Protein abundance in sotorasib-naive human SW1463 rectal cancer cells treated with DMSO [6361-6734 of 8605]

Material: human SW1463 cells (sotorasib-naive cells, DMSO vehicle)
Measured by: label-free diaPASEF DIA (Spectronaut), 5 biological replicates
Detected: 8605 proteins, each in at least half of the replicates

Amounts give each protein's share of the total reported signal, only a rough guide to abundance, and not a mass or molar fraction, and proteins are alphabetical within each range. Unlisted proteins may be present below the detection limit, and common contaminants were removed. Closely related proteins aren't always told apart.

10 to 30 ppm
gene	accession	description
AGPAT1	Q99943	1-acyl-sn-glycerol-3-phosphate acyltransferase alpha
ARG1	P05089	Arginase-1
ARHGAP32	A7KAX9	Rho GTPase-activating protein 32
CERS4	Q9HA82	Ceramide synthase 4
CPNE7	Q9UBL6	Copine-7
CTTNBP2NL	Q9P2B4	CTTNBP2 N-terminal-like protein
CXXC1	Q9P0U4	CXXC-type zinc finger protein 1
EPN2	O95208	Epsin-2
ERN1	O75460	Serine/threonine-protein kinase/endoribonuclease IRE1
GMEB1	Q9Y692	Glucocorticoid modulatory element-binding protein 1
KLF16	Q9BXK1	Krueppel-like factor 16
MAPKAPK5	Q8IW41	MAP kinase-activated protein kinase 5
MFSD3	Q96ES6	Major facilitator superfamily domain-containing protein 3
PLA2G4B	P0C869	Cytosolic phospholipase A2 beta
PRR5-ARHGAP8	B1AHC4	PRR5-ARHGAP8 readthrough
RALGPS1	Q5JS13	Ras-specific guanine nucleotide-releasing factor RalGPS1
UQCC4	Q4G0I0	Ubiquinol-cytochrome c reductase complex assembly factor 4
VANGL1	Q8TAA9	Vang-like protein 1
ZHX1	Q9UKY1	Zinc fingers and homeoboxes protein 1

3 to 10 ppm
gene	protein_id	name
ABAT	P80404	4-aminobutyrate aminotransferase, mitochondrial
ABCD4	O14678	Lysosomal cobalamin transporter ABCD4
ABHD4	Q8TB40	(Lyso)-N-acylphosphatidylethanolamine lipase
ABO	P16442	Histo-blood group ABO system transferase
ACBD6	A0A2R8Y544	Acyl-CoA-binding domain-containing protein 6
ACOT7L	Q6ZUV0	Putative cytosolic acyl coenzyme A thioester hydrolase-like
ACYP2	P14621	Acylphosphatase-2
ADAM9	Q13443	Disintegrin and metalloproteinase domain-containing protein 9
AFG1L	Q8WV93	AFG1-like ATPase
AKAP11	Q9UKA4	A-kinase anchor protein 11
AKR1B1	P15121	Aldo-keto reductase family 1 member B1
ALG12	Q9BV10	Dol-P-Man:Man(7)GlcNAc(2)-PP-Dol alpha-1,6-mannosyltransferase
AMD1	P17707	S-adenosylmethionine decarboxylase proenzyme
AMDHD2	Q9Y303	N-acetylglucosamine-6-phosphate deacetylase
ANKRD39	Q53RE8	Ankyrin repeat domain-containing protein 39
ANTXR2	P58335	Anthrax toxin receptor 2
AP1AR	Q63HQ0	AP-1 complex-associated regulatory protein
AP4M1	O00189	AP-4 complex subunit mu-1
ARHGEF37	A1IGU5	Rho guanine nucleotide exchange factor 37
ARID4A	P29374	AT-rich interactive domain-containing protein 4A
ARIH1	Q9Y4X5	E3 ubiquitin-protein ligase ARIH1
ASAP2	O43150	Arf-GAP with SH3 domain, ANK repeat and PH domain-containing protein 2
ATAD2B	Q9ULI0	ATPase family AAA domain-containing protein 2B
ATF1	P18846	Cyclic AMP-dependent transcription factor ATF-1
ATF7	P17544	Cyclic AMP-dependent transcription factor ATF-7
ATP11B	Q9Y2G3	Phospholipid-transporting ATPase IF
ATP1A3	P13637	Sodium/potassium-transporting ATPase subunit alpha-3
ATP2B4	P23634	Plasma membrane calcium-transporting ATPase 4
ATRIP	Q8WXE1	ATR-interacting protein
ATXN7L3B	Q96GX2	Ataxin-7-like protein 3B
AURKAIP1	Q9NWT8	Small ribosomal subunit protein mS38
AXIN1	O15169	Axin-1
BCAR3	O75815	Breast cancer anti-estrogen resistance protein 3
BMP2K	Q9NSY1	BMP-2-inducible protein kinase
BRCA1	P38398	Breast cancer type 1 susceptibility protein
BRD7	Q9NPI1	Bromodomain-containing protein 7
BRWD1	Q9NSI6	Bromodomain and WD repeat-containing protein 1
BSCL2	Q96G97	Seipin
BTBD2	Q9BX70	BTB/POZ domain-containing protein 2
BTN2A1	Q7KYR7	Butyrophilin subfamily 2 member A1
BUB1B	O60566	Mitotic checkpoint serine/threonine-protein kinase BUB1 beta
C1orf50	Q9BV19	Uncharacterized protein C1orf50
C2CD3	Q4AC94	C2 domain-containing protein 3
C3	P01024	Complement C3
C4orf33	Q8N1A6	UPF0462 protein C4orf33
CABLES1	Q8TDN4	CDK5 and ABL1 enzyme substrate 1
CASC3	O15234	Protein CASC3
CBLB	Q13191	E3 ubiquitin-protein ligase CBL-B
CBS	P35520	Cystathionine beta-synthase
CCDC117	Q8IWD4	Coiled-coil domain-containing protein 117
CCDC186	Q7Z3E2	Coiled-coil domain-containing protein 186
CCNB2	O95067	G2/mitotic-specific cyclin-B2
CCNL2	Q96S94	Cyclin-L2
CDKN1B	P46527	Cyclin-dependent kinase inhibitor 1B
CEBPG	P53567	CCAAT/enhancer-binding protein gamma
CENPH	Q9H3R5	Centromere protein H
CENPX	A8MT69	Centromere protein X
CEP44	Q9C0F1	Centrosomal protein of 44 kDa
CEP78	Q5JTW2	Centrosomal protein of 78 kDa
CEP97	Q8IW35	Centrosomal protein of 97 kDa
CHCHD7	Q9BUK0	Coiled-coil-helix-coiled-coil-helix domain-containing protein 7
CHPF2	Q9P2E5	Chondroitin sulfate glucuronyltransferase
CHST14	Q8NCH0	Carbohydrate sulfotransferase 14
CHURC1	Q8WUH1	Protein Churchill
CKS2	P33552	Cyclin-dependent kinases regulatory subunit 2
CLCN5	P51795	H(+)/Cl(-) exchange transporter 5
CLDN15	P56746	Claudin-15
CMTR2	Q8IYT2	Cap-specific mRNA (nucleoside-2'-O-)-methyltransferase 2
COBL	O75128	Protein cordon-bleu
COQ4	Q9Y3A0	Ubiquinone biosynthesis protein COQ4 homolog, mitochondrial
COX7B	P24311	Cytochrome c oxidase subunit 7B, mitochondrial
CROT	Q9UKG9	Peroxisomal carnitine O-octanoyltransferase
CRTC2	Q53ET0	CREB-regulated transcription coactivator 2
CSNK1G2	P78368	Casein kinase I isoform gamma-2
CTBS	Q01459	Di-N-acetylchitobiase
CTDSP1	Q9GZU7	Carboxy-terminal domain RNA polymerase II polypeptide A small phosphatase 1
DAAM1	Q9Y4D1	Disheveled-associated activator of morphogenesis 1
DAPK3	O43293	Death-associated protein kinase 3
DDHD2	O94830	Triacylglycerol hydrolase DDHD2
DDX59	Q5T1V6	Probable ATP-dependent RNA helicase DDX59
DENND1A	Q8TEH3	DENN domain-containing protein 1A
DHRS2	Q13268	Dehydrogenase/reductase SDR family member 2, mitochondrial
DNAAF2	Q9NVR5	Protein kintoun
DNAH17	Q9UFH2	Dynein axonemal heavy chain 17
DNAH7	Q8WXX0	Dynein axonemal heavy chain 7
DROSHA	Q9NRR4	Ribonuclease 3
DSN1	Q9H410	Kinetochore-associated protein DSN1 homolog
DYNC2I2	Q96EX3	Cytoplasmic dynein 2 intermediate chain 2
DYNLT3	P51808	Dynein light chain Tctex-type 3
EAPP	Q56P03	E2F-associated phosphoprotein
EDRF1	Q3B7T1	Erythroid differentiation-related factor 1
EIF2AK4	Q9P2K8	eIF-2-alpha kinase GCN2
EML1	O00423	Echinoderm microtubule-associated protein-like 1
EML3	Q32P44	Echinoderm microtubule-associated protein-like 3
ENTR1	Q96C92	Endosome-associated-trafficking regulator 1
ERCC4	Q92889	DNA repair endonuclease XPF
ESCO2	Q56NI9	N-acetyltransferase ESCO2
EXT1	Q16394	Exostosin-1
FAIM	Q9NVQ4	Fas apoptotic inhibitory molecule 1
FAM114A1	Q8IWE2	Protein NOXP20
FAM117B	Q6P1L5	Protein FAM117B
FAM185A	Q8N0U4	Protein FAM185A
FAM241B	Q96D05	Protein FAM241B
FAM3B	P58499	Protein FAM3B
FBN1	P35555	Fibrillin-1
FBXL15	Q9H469	F-box/LRR-repeat protein 15
FBXL20	Q96IG2	F-box/LRR-repeat protein 20
FBXO2	Q9UK22	F-box only protein 2
FCF1	Q9Y324	rRNA-processing protein FCF1 homolog
FDX2	Q6P4F2	Ferredoxin-2, mitochondrial
FEM1B	Q9UK73	Protein fem-1 homolog B
FGGY	Q96C11	FGGY carbohydrate kinase domain-containing protein
FIGNL1	Q6PIW4	Fidgetin-like protein 1
FMNL2	Q96PY5	Formin-like protein 2
FOXO3	O43524	Forkhead box protein O3
FUNDC1	Q8IVP5	FUN14 domain-containing protein 1
GCNT3	O95395	Beta-1,3-galactosyl-O-glycosyl-glycoprotein beta-1,6-N-acetylglucosaminyltransferase 3
GLIPR2	Q9H4G4	Golgi-associated plant pathogenesis-related protein 1
GLYCTK	Q8IVS8	Glycerate kinase
GPAM	Q9HCL2	Glycerol-3-phosphate acyltransferase 1, mitochondrial
GPAT4	Q86UL3	Glycerol-3-phosphate acyltransferase 4
HABP4	Q5JVS0	Intracellular hyaluronan-binding protein 4
HAUS7	Q99871	HAUS augmin-like complex subunit 7
HDAC4	P56524	Histone deacetylase 4
HLTF	Q14527	Helicase-like transcription factor
HMOX1	P09601	Heme oxygenase 1
HOMEZ	Q8IX15	Homeobox and leucine zipper protein Homez
HOOK3	Q86VS8	Protein Hook homolog 3
HSCB	Q8IWL3	Iron-sulfur cluster co-chaperone protein HscB
ICAM1	P05362	Intercellular adhesion molecule 1
ICE1	Q9Y2F5	Little elongation complex subunit 1
IFT81	Q8WYA0	Intraflagellar transport protein 81 homolog
ING5	Q8WYH8	Inhibitor of growth protein 5
INO80C	Q6PI98	INO80 complex subunit C
INSR	P06213	Insulin receptor
IRF2BPL	Q9H1B7	Probable E3 ubiquitin-protein ligase IRF2BPL
IRF8	Q02556	Interferon regulatory factor 8
ITGA5	P08648	Integrin alpha-5
JADE2	Q9NQC1	E3 ubiquitin-protein ligase Jade-2
KANSL2	Q9H9L4	KAT8 regulatory NSL complex subunit 2
KCT2	Q8NC54	Keratinocyte-associated transmembrane protein 2
KCTD9	Q7L273	BTB/POZ domain-containing protein KCTD9
KHNYN	O15037	Protein KHNYN
KIAA0930	Q6ICG6	Uncharacterized protein KIAA0930
KMT2B	Q9UMN6	Histone-lysine N-methyltransferase 2B
KMT2C	Q8NEZ4	Histone-lysine N-methyltransferase 2C
KPTN	Q9Y664	KICSTOR complex protein kaptin
KYAT1	Q16773	Kynurenine--oxoglutarate transaminase 1
L1RE1	Q9UN81	LINE-1 retrotransposable element ORF1 protein
L3MBTL2	Q969R5	Lethal(3)malignant brain tumor-like protein 2
LCMT2	O60294	tRNA wybutosine-synthesizing protein 4
LENG1	Q96BZ8	Leukocyte receptor cluster member 1
LGR4	Q9BXB1	Leucine-rich repeat-containing G-protein coupled receptor 4
LMBR1	Q8WVP7	Limb region 1 protein homolog
LMF1	Q96S06	Lipase maturation factor 1
LPIN1	Q14693	Phosphatidate phosphatase LPIN1
LRP5	O75197	Low-density lipoprotein receptor-related protein 5
MAFG	O15525	Transcription factor MafG
MAGI3	Q5TCQ9	Membrane-associated guanylate kinase, WW and PDZ domain-containing protein 3
MALRD1	Q5VYJ5	MAM and LDL-receptor class A domain-containing protein 1
MAML1	Q92585	Mastermind-like protein 1
MAN1A1	P33908	Mannosyl-oligosaccharide 1,2-alpha-mannosidase IA
MAN2B2	Q9Y2E5	Epididymis-specific alpha-mannosidase
MASTL	Q96GX5	Serine/threonine-protein kinase greatwall
MAZ	P56270	Myc-associated zinc finger protein
MB21D2	Q8IYB1	Nucleotidyltransferase MB21D2
MBD1	Q9UIS9	Methyl-CpG-binding domain protein 1
MECOM	Q03112	Histone-lysine N-methyltransferase MECOM
MECP2	P51608	Methyl-CpG-binding protein 2
MED10	Q9BTT4	Mediator of RNA polymerase II transcription subunit 10
METTL25	Q8N6Q8	Probable methyltransferase-like protein 25
MFHAS1	Q9Y4C4	Malignant fibrous histiocytoma-amplified sequence 1
MFSD8	Q8NHS3	Major facilitator superfamily domain-containing protein 8
MGA	A0A994J6L2	MAX dimerization protein MGA
Mgu	P10746	Uroporphyrinogen-III synthase
MINDY1	Q8N5J2	Ubiquitin carboxyl-terminal hydrolase MINDY-1
MISP3	Q96FF7	Uncharacterized protein MISP3
MKNK1	Q9BUB5	MAP kinase-interacting serine/threonine-protein kinase 1
MLH3	Q9UHC1	DNA mismatch repair protein Mlh3
MOB3A	Q96BX8	MOB kinase activator 3A
MPZL2	O60487	Myelin protein zero-like protein 2
MRFAP1	Q9Y605	MORF4 family-associated protein 1
MTG2	Q9H4K7	Mitochondrial ribosome-associated GTPase 2
MTMR10	Q9NXD2	Myotubularin-related protein 10
MYL6B	P14649	Myosin light chain 6B
NAT9	Q9BTE0	Alpha/beta-tubulin-N-acetyltransferase 9
NBR1	Q14596	Next to BRCA1 gene 1 protein
NCOA2	Q15596	Nuclear receptor coactivator 2
NEO1	Q92859	Neogenin
NFATC3	Q12968	Nuclear factor of activated T-cells, cytoplasmic 3
NFIC	P08651	Nuclear factor 1 C-type
NFX1	Q12986	Transcriptional repressor NF-X1
NHLRC3	Q5JS37	NHL repeat-containing protein 3
NT5C3B	Q969T7	7-methylguanosine phosphate-specific 5'-nucleotidase
NT5E	P21589	5'-nucleotidase
NUDT18	Q6ZVK8	8-oxo-dGDP phosphatase NUDT18
NUF2	Q9BZD4	Kinetochore protein Nuf2
OBI1	Q5W0B1	ORC ubiquitin ligase 1
OFD1	O75665	Centriole and centriolar satellite protein OFD1
PALM2AKAP2	Q9Y2D5	PALM2-AKAP2 fusion protein
PALM3	A0A590UJ36	Paralemmin 3
PANK1	Q8TE04	Pantothenate kinase 1
PAQR4	Q8N4S7	Progestin and adipoQ receptor family member 4
PBX2	P40425	Pre-B-cell leukemia transcription factor 2
PCK1	P35558	Phosphoenolpyruvate carboxykinase, cytosolic [GTP]
PCMTD1	Q96MG8	Protein-L-isoaspartate O-methyltransferase domain-containing protein 1
PDE5A	O76074	cGMP-specific 3',5'-cyclic phosphodiesterase
PDLIM2	Q96JY6	PDZ and LIM domain protein 2
PDX1	P52945	Pancreas/duodenum homeobox protein 1
PFN2	P35080	Profilin-2
PHF1	O43189	PHD finger protein 1
PHF23	Q9BUL5	PHD finger protein 23
PHLDB1	Q86UU1	Pleckstrin homology-like domain family B member 1
PIAS1	O75925	E3 SUMO-protein ligase PIAS1
PIK3CA	P42336	Phosphatidylinositol 4,5-bisphosphate 3-kinase catalytic subunit alpha isoform
PIK3R2	O00459	Phosphatidylinositol 3-kinase regulatory subunit beta
PKN3	Q6P5Z2	Serine/threonine-protein kinase N3
PKP1	Q13835	Plakophilin-1
PLA2G4A	P47712	Cytosolic phospholipase A2
PLCD1	P51178	1-phosphatidylinositol 4,5-bisphosphate phosphodiesterase delta-1
PLD2	O14939	Phospholipase D2
PLEKHB2	Q96CS7	Pleckstrin homology domain-containing family B member 2
PLXNB1	O43157	Plexin-B1
PMS1	P54277	PMS1 protein homolog 1
PMS2	P54278	Mismatch repair endonuclease PMS2
PODXL	O00592	Podocalyxin
POLR2J	P52435	DNA-directed RNA polymerase II subunit RPB11-a
POSTN	Q15063	Periostin
PPP1R3D	O95685	Protein phosphatase 1 regulatory subunit 3D
PPP2R5B	Q15173	Serine/threonine-protein phosphatase 2A 56 kDa regulatory subunit beta isoform
PPP3CB	P16298	Serine/threonine-protein phosphatase 2B catalytic subunit beta isoform
PPP6R2	O75170	Serine/threonine-protein phosphatase 6 regulatory subunit 2
PRC1	O43663	Protein regulator of cytokinesis 1
PRELID3B	Q9Y3B1	PRELI domain containing protein 3B
PRKD3	O94806	Serine/threonine-protein kinase D3
PRPF18	Q99633	Pre-mRNA-splicing factor 18
PRR12	Q9ULL5	Proline-rich protein 12
PRR5	P85299	Proline-rich protein 5
PRRC2B	Q5JSZ5	Protein PRRC2B
PTPRH	Q9HD43	Receptor-type tyrosine-protein phosphatase H
PYGO2	Q9BRQ0	Pygopus homolog 2
RAB2B	Q8WUD1	Ras-related protein Rab-2B
RAD17	O75943	Cell cycle checkpoint protein RAD17
RAD54B	Q9Y620	DNA repair and recombination protein RAD54B
RAP1GAP2	A0A8V8TKZ8	RAP1 GTPase activating protein 2
RAP2C	Q9Y3L5	Ras-related protein Rap-2c
RASA2	Q15283	Ras GTPase-activating protein 2
RB1CC1	Q8TDY2	RB1-inducible coiled-coil protein 1
RBMS2	Q15434	RNA-binding motif, single-stranded-interacting protein 2
RBMX2	Q9Y388	RNA-binding motif protein, X-linked 2
RC3H1	Q5TC82	Roquin-1
RCCD1	A6NED2	RCC1 domain-containing protein 1
RCHY1	Q96PM5	RING finger and CHY zinc finger domain-containing protein 1
RECQL5	O94762	ATP-dependent DNA helicase Q5
RFX5	P48382	DNA-binding protein RFX5
RIC8B	Q9NVN3	Chaperone Ric-8B
RNASEH1	O60930	Ribonuclease H1
RNF167	Q9H6Y7	E3 ubiquitin-protein ligase RNF167
RXYLT1	Q9Y2B1	Ribitol-5-phosphate xylosyltransferase 1
RYBP	Q8N488	RING1 and YY1-binding protein
S100A9	P06702	Protein S100-A9
SAYSD1	Q9NPB0	SAYSvFN domain-containing protein 1
SCD5	Q86SK9	Stearoyl-CoA desaturase 5
SEMA4B	Q9NPR2	Semaphorin-4B
SERINC3	Q13530	Serine incorporator 3
SESN2	P58004	Sestrin-2
SGK3	Q96BR1	Serine/threonine-protein kinase Sgk3
SHFL	Q9NUL5	Shiftless antiviral inhibitor of ribosomal frameshifting protein
SHQ1	Q6PI26	Protein SHQ1 homolog
SIDT2	Q8NBJ9	SID1 transmembrane family member 2
SIK2	Q9H0K1	Serine/threonine-protein kinase SIK2
SIKE1	Q9BRV8	Suppressor of IKBKE 1
SLC20A1	Q8WUM9	Sodium-dependent phosphate transporter 1
SLC25A17	O43808	Peroxisomal membrane protein PMP34
SLC25A33	Q9BSK2	Solute carrier family 25 member 33
SLC25A44	Q96H78	Solute carrier family 25 member 44
SLC26A6	Q9BXS9	Solute carrier family 26 member 6
SLC35F6	Q8N357	Solute carrier family 35 member F6
SLC44A4	Q53GD3	Choline transporter-like protein 4
SLC45A4	Q5BKX6	Solute carrier family 45 member 4
SLC6A8	P48029	Sodium- and chloride-dependent creatine transporter 1
SLC7A6OS	Q96CW6	Probable RNA polymerase II nuclear localization protein SLC7A6OS
SLC9A6	Q92581	Sodium/hydrogen exchanger 6
SMARCAD1	Q9H4L7	SWI/SNF-related matrix-associated actin-dependent regulator of chromatin subfamily A containing DEAD/H box 1
SMG5	Q9UPR3	Nonsense-mediated mRNA decay factor SMG5
SOAT1	P35610	Sterol O-acyltransferase 1
SOS1	Q07889	Son of sevenless homolog 1
SOWAHA	Q2M3V2	Ankyrin repeat domain-containing protein SOWAHA
SP2	Q02086	Transcription factor Sp2
SPG11	Q96JI7	Spatacsin
SPINK1	P00995	Serine protease inhibitor Kazal-type 1
SPRY4	Q9C004	Protein sprouty homolog 4
SRD5A3	Q9H8P0	Polyprenal reductase
SRGAP2	O75044	SLIT-ROBO Rho GTPase-activating protein 2
STBD1	O95210	Starch-binding domain-containing protein 1
STIM2	Q9P246	Stromal interaction molecule 2
STRADA	Q7RTN6	STE20-related kinase adapter protein alpha
SYNM	O15061	Synemin
TADA3	O75528	Transcriptional adapter 3
TAOK2	Q9UL54	Serine/threonine-protein kinase TAO2
TBC1D16	Q8TBP0	TBC1 domain family member 16
TBC1D20	Q96BZ9	TBC1 domain family member 20
TBC1D8B	Q0IIM8	TBC1 domain family member 8B
TBR1	Q16650	T-box brain protein 1
TGIF1	Q15583	Homeobox protein TGIF1
TGM2	P21980	Protein-glutamine gamma-glutamyltransferase 2
TIMM10B	Q9Y5J6	Mitochondrial import inner membrane translocase subunit Tim10 B
TMEM104	Q8NE00	Transmembrane protein 104
TNFRSF10B	O14763	Tumor necrosis factor receptor superfamily member 10B
TNXB	P22105	Tenascin-X
TOP3A	Q13472	DNA topoisomerase 3-alpha
TPCN1	Q9ULQ1	Two pore channel protein 1
TRADD	Q15628	Tumor necrosis factor receptor type 1-associated DEATH domain protein
TRAF3	Q13114	TNF receptor-associated factor 3
TRIB3	Q96RU7	Tribbles homolog 3
TRIM13	O60858	E3 ubiquitin-protein ligase TRIM13
TRIM47	Q96LD4	E3 ubiquitin-protein ligase TRIM47
TSPAN5	P62079	Tetraspanin-5
TSR3	Q9UJK0	18S rRNA aminocarboxypropyltransferase
TTPAL	Q9BTX7	Alpha-tocopherol transfer protein-like
TXNIP	Q9H3M7	Thioredoxin-interacting protein
TYW1	Q9NV66	S-adenosyl-L-methionine-dependent tRNA 4-demethylwyosine synthase TYW1
TYW5	A2RUC4	tRNA wybutosine-synthesizing protein 5
UBE2E3	Q969T4	Ubiquitin-conjugating enzyme E2 E3
UBE3D	Q7Z6J8	E3 ubiquitin-protein ligase E3D
UBIAD1	Q9Y5Z9	UbiA prenyltransferase domain-containing protein 1
UGCG	Q16739	Ceramide glucosyltransferase
UNC13B	O14795	Protein unc-13 homolog B
USP12	O75317	Ubiquitin carboxyl-terminal hydrolase 12
USP22	Q9UPT9	Ubiquitin carboxyl-terminal hydrolase 22
USP30	Q70CQ3	Ubiquitin carboxyl-terminal hydrolase 30
USP54	Q70EL1	Ubiquitin carboxyl-terminal hydrolase 54
UVSSA	Q2YD98	UV-stimulated scaffold protein A
VCPKMT	Q9H867	Protein N-lysine methyltransferase METTL21D
VSIG10	Q8N0Z9	V-set and immunoglobulin domain-containing protein 10
VWA2	Q5GFL6	von Willebrand factor A domain-containing protein 2
WDR20	Q8TBZ3	WD repeat-containing protein 20
WDR91	A0A804HHS8	WD repeat-containing protein 91
WNK4	Q96J92	Serine/threonine-protein kinase WNK4
WTIP	A6NIX2	Wilms tumor protein 1-interacting protein
XYLT2	Q9H1B5	Xylosyltransferase 2
ZBTB2	Q8N680	Zinc finger and BTB domain-containing protein 2
ZBTB21	Q9ULJ3	Zinc finger and BTB domain-containing protein 21
ZC3H8	Q8N5P1	Zinc finger CCCH domain-containing protein 8
ZFAND2B	Q8WV99	AN1-type zinc finger protein 2B
ZNF346	Q9UL40	Zinc finger protein 346
ZNF354A	O60765	Zinc finger protein 354A
ZNF428	Q96B54	Zinc finger protein 428
ZNF511	Q8NB15	Zinc finger protein 511
ZNF579	Q8NAF0	Zinc finger protein 579
ZNF668	Q96K58	Zinc finger protein 668
ZNF714	Q96N38	Zinc finger protein 714
ZNF768	Q9H5H4	Zinc finger protein 768
ZNHIT3	Q15649	Zinc finger HIT domain-containing protein 3
ZSWIM8	A7E2V4	Zinc finger SWIM domain-containing protein 8